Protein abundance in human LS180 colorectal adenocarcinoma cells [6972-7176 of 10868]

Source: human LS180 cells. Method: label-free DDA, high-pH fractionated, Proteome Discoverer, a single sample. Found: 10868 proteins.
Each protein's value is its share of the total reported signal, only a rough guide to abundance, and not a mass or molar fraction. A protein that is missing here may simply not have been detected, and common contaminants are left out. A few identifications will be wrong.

* ACTA2 – Actin, aortic smooth muscle: 4.9 ppm
* KCTD18 – BTB/POZ domain-containing protein KCTD18: 4.9 ppm
* CCNF – Cyclin-F: 4.9 ppm
* DAAM2 – Disheveled-associated activator of morphogenesis 2: 4.9 ppm
* TM7SF2 – Delta(14)-sterol reductase TM7SF2: 4.9 ppm
* RWDD4 – RWD domain-containing protein 4: 4.9 ppm
* SLC25A16 – Solute carrier family 25 member 16: 4.9 ppm
* NBR1 – Next to BRCA1 gene 1 protein: 4.9 ppm
* RBMS2 – RNA-binding motif, single-stranded-interacting protein 2: 4.9 ppm
* CDH3 – Cadherin-3: 4.9 ppm
* CHTF8 – Chromosome transmission fidelity protein 8 homolog: 4.9 ppm
* ERRFI1 – ERBB receptor feedback inhibitor 1: 4.9 ppm
* PDLIM4 – PDZ and LIM domain protein 4: 4.9 ppm
* TRIM22 – E3 ubiquitin-protein ligase TRIM22: 4.9 ppm
* FCHSD1 – F-BAR and double SH3 domains protein 1: 4.9 ppm
* NDUFA11 – NADH dehydrogenase [ubiquinone] 1 alpha subcomplex subunit 11: 4.9 ppm
* SHANK2 – SH3 and multiple ankyrin repeat domains protein 2: 4.9 ppm
* CD99 – CD99 antigen: 4.9 ppm
* ZNF22 – Zinc finger protein 22: 4.9 ppm
* LMBRD2 – G-protein coupled receptor-associated protein LMBRD2: 4.9 ppm
* MED9 – Mediator of RNA polymerase II transcription subunit 9: 4.9 ppm
* INO80B – INO80 complex subunit B: 4.9 ppm
* FCHSD2 – F-BAR and double SH3 domains protein 2: 4.9 ppm
* RNF8 – E3 ubiquitin-protein ligase RNF8: 4.9 ppm
* FSD1 – Fibronectin type III and SPRY domain-containing protein 1: 4.9 ppm
* HYI – Putative hydroxypyruvate isomerase: 4.9 ppm
* SENP2 – Sentrin-specific protease 2: 4.9 ppm
* DCT – L-dopachrome tautomerase: 4.9 ppm
* TRIM13 – E3 ubiquitin-protein ligase TRIM13: 4.9 ppm
* ABITRAM – Protein Abitram: 4.8 ppm
* PNPLA4 – Patatin-like phospholipase domain-containing protein 4: 4.8 ppm
* CENPT – Centromere protein T: 4.8 ppm
* ATL1 – Atlastin-1: 4.8 ppm
* CYTH2 – Cytohesin-2: 4.8 ppm
* APOBEC3G – DNA dC->dU-editing enzyme APOBEC-3G: 4.8 ppm
* JAK2 – Tyrosine-protein kinase JAK2: 4.8 ppm
* NOMO1 – BOS complex subunit NOMO1: 4.8 ppm
* GON7 – EKC/KEOPS complex subunit GON7: 4.8 ppm
* PLA2G2A – Phospholipase A2, membrane associated: 4.8 ppm
* CYTH1 – Cytohesin-1: 4.8 ppm
* SERGEF – Secretion-regulating guanine nucleotide exchange factor: 4.8 ppm
* CALML4 – Calmodulin-like protein 4: 4.8 ppm
* TARS3 – Threonine--tRNA ligase 2, cytoplasmic: 4.8 ppm
* TEAD4 – Transcriptional enhancer factor TEF-3: 4.8 ppm
* TAF9B – Transcription initiation factor TFIID subunit 9B: 4.8 ppm
* FEZ2 – Fasciculation and elongation protein zeta-2: 4.8 ppm
* BAIAP2L2 – BAR/IMD domain-containing adapter protein 2-like 2: 4.8 ppm
* RHBDF1 – Inactive rhomboid protein 1: 4.8 ppm
* MAFF – Transcription factor MafF: 4.8 ppm
* FILIP1 – Filamin-A-interacting protein 1: 4.8 ppm
* SEMA3B – Semaphorin-3B: 4.8 ppm
* PMS2 – Mismatch repair endonuclease PMS2: 4.8 ppm
* AGPAT2 – 1-acyl-sn-glycerol-3-phosphate acyltransferase beta: 4.8 ppm
* SDHAF3 – Succinate dehydrogenase assembly factor 3, mitochondrial: 4.8 ppm
* ERG28 – Ergosterol biosynthetic protein 28 homolog: 4.8 ppm
* H2AC14 – Histone H2A type 1-J: 4.8 ppm
* CDK11B – Cyclin-dependent kinase 11B: 4.8 ppm
* SCAMP4 – Secretory carrier-associated membrane protein 4: 4.8 ppm
* SLC11A2 – Natural resistance-associated macrophage protein 2: 4.8 ppm
* ODC1 – Ornithine decarboxylase: 4.7 ppm
* AGFG2 – Arf-GAP domain and FG repeat-containing protein 2: 4.7 ppm
* KDM4C – Lysine-specific demethylase 4C: 4.7 ppm
* LYST – Lysosomal-trafficking regulator: 4.7 ppm
* ZNF740 – Zinc finger protein 740: 4.7 ppm
* MED29 – Mediator of RNA polymerase II transcription subunit 29: 4.7 ppm
* TIAM1 – Rho guanine nucleotide exchange factor TIAM1: 4.7 ppm
* MLLT10 – Protein AF-10: 4.7 ppm
* ZNF670 – Zinc finger protein 670: 4.7 ppm
* ASB9 – Ankyrin repeat and SOCS box protein 9: 4.7 ppm
* C6orf47 – Uncharacterized protein C6orf47: 4.7 ppm
* TUBA8 – Tubulin alpha-8 chain: 4.7 ppm
* JMJD7 – Bifunctional peptidase and (3S)-lysyl hydroxylase JMJD7: 4.7 ppm
* ANKRD26 – Ankyrin repeat domain-containing protein 26: 4.7 ppm
* BAK1 – Bcl-2 homologous antagonist/killer: 4.7 ppm
* KLC3 – Kinesin light chain 3: 4.7 ppm
* PROSER1 – Proline and serine-rich protein 1: 4.7 ppm
* RNF19B – E3 ubiquitin-protein ligase RNF19B: 4.7 ppm
* KCTD5 – BTB/POZ domain-containing protein KCTD5: 4.7 ppm
* VGLL1 – Transcription cofactor vestigial-like protein 1: 4.7 ppm
* MFSD1 – Lysosomal dipeptide transporter MFSD1: 4.7 ppm
* OASL – 2'-5'-oligoadenylate synthase-like protein: 4.7 ppm
* STAT5A – Signal transducer and activator of transcription 5A: 4.7 ppm
* CFTR – Cystic fibrosis transmembrane conductance regulator: 4.7 ppm
* KAT5 – Histone acetyltransferase KAT5: 4.7 ppm
* TECPR2 – Tectonin beta-propeller repeat-containing protein 2: 4.7 ppm
* MAST4 – Microtubule-associated serine/threonine-protein kinase 4: 4.7 ppm
* NKIRAS1 – NF-kappa-B inhibitor-interacting Ras-like protein 1: 4.7 ppm
* MGAT4A – Alpha-1,3-mannosyl-glycoprotein 4-beta-N-acetylglucosaminyltransferase A: 4.7 ppm
* ATF6 – Cyclic AMP-dependent transcription factor ATF-6 alpha: 4.7 ppm
* TESK2 – Dual specificity testis-specific protein kinase 2: 4.7 ppm
* IFT56 – Intraflagellar transport protein 56: 4.7 ppm
* STIL – SCL-interrupting locus protein: 4.7 ppm
* UBE3B – Ubiquitin-protein ligase E3B: 4.6 ppm
* XPA – DNA repair protein complementing XP-A cells: 4.6 ppm
* SRCIN1 – SRC kinase signaling inhibitor 1: 4.6 ppm
* PRKAG2 – 5'-AMP-activated protein kinase subunit gamma-2: 4.6 ppm
* LCORL – Ligand-dependent nuclear receptor corepressor-like protein: 4.6 ppm
* RAD51AP1 – RAD51-associated protein 1: 4.6 ppm
* MCL1 – Induced myeloid leukemia cell differentiation protein Mcl-1: 4.6 ppm
* TSC22D2 – TSC22 domain family protein 2: 4.6 ppm
* DNTTIP1 – Deoxynucleotidyltransferase terminal-interacting protein 1: 4.6 ppm
* SPOP – Speckle-type POZ protein: 4.6 ppm
* SHFL – Shiftless antiviral inhibitor of ribosomal frameshifting protein: 4.6 ppm
* RHBDD3 – Rhomboid domain-containing protein 3: 4.6 ppm
* DVL1 – Segment polarity protein dishevelled homolog DVL-1: 4.6 ppm
* TMPRSS4 – Transmembrane protease serine 4: 4.6 ppm
* VPS54 – Vacuolar protein sorting-associated protein 54: 4.6 ppm
* ABRACL – Costars family protein ABRACL: 4.6 ppm
* L3HYPDH – Trans-3-hydroxy-L-proline dehydratase: 4.6 ppm
* EPC2 – Enhancer of polycomb homolog 2: 4.6 ppm
* NEK1 – Serine/threonine-protein kinase Nek1: 4.6 ppm
* MBTPS1 – Membrane-bound transcription factor site-1 protease: 4.6 ppm
* MMACHC – Cyanocobalamin reductase / alkylcobalamin dealkylase: 4.6 ppm
* ATN1 – Atrophin-1: 4.6 ppm
* CRYAB – Alpha-crystallin B chain: 4.6 ppm
* MED7 – Mediator of RNA polymerase II transcription subunit 7: 4.6 ppm
* DAPK1 – Death-associated protein kinase 1: 4.6 ppm
* DCUN1D3 – DCN1-like protein 3: 4.6 ppm
* FLRT3 – Leucine-rich repeat transmembrane protein FLRT3: 4.6 ppm
* USP12 – Ubiquitin carboxyl-terminal hydrolase 12: 4.6 ppm
* GBP1 – Guanylate-binding protein 1: 4.6 ppm
* ZNF646 – Zinc finger protein 646: 4.6 ppm
* KCNQ1 – Potassium voltage-gated channel subfamily KQT member 1: 4.6 ppm
* SLC44A4 – Choline transporter-like protein 4: 4.6 ppm
* PCBP4 – Poly(rC)-binding protein 4: 4.6 ppm
* INIP – SOSS complex subunit C: 4.6 ppm
* HGD – Homogentisate 1,2-dioxygenase: 4.5 ppm
* ICOSLG – ICOS ligand: 4.5 ppm
* LNX1 – E3 ubiquitin-protein ligase LNX: 4.5 ppm
* CDC25B – M-phase inducer phosphatase 2: 4.5 ppm
* NFKBIA – NF-kappa-B inhibitor alpha: 4.5 ppm
* FEM1B – Protein fem-1 homolog B: 4.5 ppm
* TEPSIN – AP-4 complex accessory subunit Tepsin: 4.5 ppm
* SETD5 – Histone-lysine N-methyltransferase SETD5: 4.5 ppm
* AP1S3 – AP-1 complex subunit sigma-3: 4.5 ppm
* TADA2A – Transcriptional adapter 2-alpha: 4.5 ppm
* MICA – MHC class I polypeptide-related sequence A: 4.5 ppm
* FOXO3 – Forkhead box protein O3: 4.5 ppm
* VAV2 – Guanine nucleotide exchange factor VAV2: 4.5 ppm
* SVIP – Small VCP/p97-interacting protein: 4.5 ppm
* NET1 – Neuroepithelial cell-transforming gene 1 protein: 4.5 ppm
* GNPTG – N-acetylglucosamine-1-phosphotransferase subunit gamma: 4.5 ppm
* FRRS1 – Ferric-chelate reductase 1: 4.5 ppm
* ZNF771 – Zinc finger protein 771: 4.5 ppm
* CEP120 – Centrosomal protein of 120 kDa: 4.5 ppm
* RELL1 – RELT-like protein 1: 4.5 ppm
* DNA2 – DNA replication ATP-dependent helicase/nuclease DNA2: 4.5 ppm
* RELN – Reelin: 4.5 ppm
* DMD – Dystrophin: 4.5 ppm
* USP42 – Ubiquitin carboxyl-terminal hydrolase 42: 4.5 ppm
* UBE2B – Ubiquitin-conjugating enzyme E2 B: 4.5 ppm
* CYP4V2 – Cytochrome P450 4V2: 4.5 ppm
* SLC31A1 – High affinity copper uptake protein 1: 4.5 ppm
* HIGD1A – HIG1 domain family member 1A, mitochondrial: 4.5 ppm
* RAB3D – Ras-related protein Rab-3D: 4.5 ppm
* SWSAP1 – ATPase SWSAP1: 4.5 ppm
* COMMD2 – COMM domain-containing protein 2: 4.5 ppm
* RMDN2 – Regulator of microtubule dynamics protein 2: 4.5 ppm
* VAMP2 – Vesicle-associated membrane protein 2: 4.5 ppm
* WASH2P – WAS protein family homolog 2: 4.5 ppm
* ATG101 – Autophagy-related protein 101: 4.5 ppm
* AURKA – Aurora kinase A: 4.5 ppm
* EMC10 – ER membrane protein complex subunit 10: 4.4 ppm
* ZNF7 – Zinc finger protein 7: 4.4 ppm
* SLC43A1 – Large neutral amino acids transporter small subunit 3: 4.4 ppm
* CDS2 – Phosphatidate cytidylyltransferase 2: 4.4 ppm
* PGAP1 – GPI inositol-deacylase: 4.4 ppm
* YIF1A – Protein YIF1A: 4.4 ppm
* HFE – Hereditary hemochromatosis protein: 4.4 ppm
* SOAT1 – Sterol O-acyltransferase 1: 4.4 ppm
* TMCO3 – Transmembrane and coiled-coil domain-containing protein 3: 4.4 ppm
* UBE2L6 – Ubiquitin/ISG15-conjugating enzyme E2 L6: 4.4 ppm
* SNX18 – Sorting nexin-18: 4.4 ppm
* ITPR1 – Inositol 1,4,5-trisphosphate-gated calcium channel ITPR1: 4.4 ppm
* LARGE1 – Xylosyl- and glucuronyltransferase LARGE1: 4.4 ppm
* BBC3 – Bcl-2-binding component 3, isoforms 1/2: 4.4 ppm
* DMAC2L – ATP synthase subunit s, mitochondrial: 4.4 ppm
* RFWD3 – E3 ubiquitin-protein ligase RFWD3: 4.4 ppm
* TP73 – Tumor protein p73: 4.4 ppm
* TMEM179B – Transmembrane protein 179B: 4.4 ppm
* BORCS7 – BLOC-1-related complex subunit 7: 4.4 ppm
* CEP152 – Centrosomal protein of 152 kDa: 4.4 ppm
* EPHA4 – Ephrin type-A receptor 4: 4.4 ppm
* CKS2 – Cyclin-dependent kinases regulatory subunit 2: 4.4 ppm
* MLLT6 – Protein AF-17: 4.4 ppm
* LRRC45 – Leucine-rich repeat-containing protein 45: 4.4 ppm
* BCL11B – B-cell lymphoma/leukemia 11B: 4.4 ppm
* BBS7 – BBSome complex member BBS7: 4.4 ppm
* COLGALT2 – Procollagen galactosyltransferase 2: 4.4 ppm
* RCCD1 – RCC1 domain-containing protein 1: 4.4 ppm
* MYO15B – Unconventional myosin-XVB: 4.4 ppm
* SUCO – SUN domain-containing ossification factor: 4.4 ppm
* RGS3 – Regulator of G-protein signaling 3: 4.4 ppm
* SNX14 – Sorting nexin-14: 4.4 ppm
* GPATCH2L – G patch domain-containing protein 2-like: 4.4 ppm
* RNF167 – E3 ubiquitin-protein ligase RNF167: 4.4 ppm
* APEX2 – DNA-(apurinic or apyrimidinic site) endonuclease 2: 4.4 ppm
* SCARA3 – Scavenger receptor class A member 3: 4.4 ppm
* SESTD1 – SEC14 domain and spectrin repeat-containing protein 1: 4.4 ppm
* TFAP2A – Transcription factor AP-2-alpha: 4.4 ppm
* CEBPG – CCAAT/enhancer-binding protein gamma: 4.4 ppm
* TYW5 – tRNA wybutosine-synthesizing protein 5: 4.4 ppm
* ADCY3 – Adenylate cyclase type 3: 4.4 ppm
* C19orf25 – UPF0449 protein C19orf25: 4.4 ppm
* METAP1D – Methionine aminopeptidase 1D, mitochondrial: 4.4 ppm